# 2-Methyl-3-hydroxybutyric acid

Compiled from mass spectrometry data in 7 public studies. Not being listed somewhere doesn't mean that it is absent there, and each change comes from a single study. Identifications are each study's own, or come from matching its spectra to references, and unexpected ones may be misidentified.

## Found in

blood serum (Homo sapiens)  1 study
clear cell renal cell carcinoma (Homo sapiens)  1 study
kidney (Homo sapiens)  1 study
urine (Homo sapiens)  1 study
liver (Mus musculus)  1 study
Fh1fl/fl cells (Mus musculus)  1 study
Fh1-/- cells (Mus musculus)  1 study

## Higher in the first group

serum of adult male mice; 24 h fasted vs fed, both saline-treated: 2.7-fold (n=4)
serum of patients tested for SARS-CoV-2; severe COVID-19 vs SARS-CoV-2 negative: 1.7-fold (n=15)
kidney cortex of male Sprague Dawley rats; severe hyperglycemia (streptozotocin diabetes, standard insulin) vs non-diabetic control: 1.5-fold (n=12)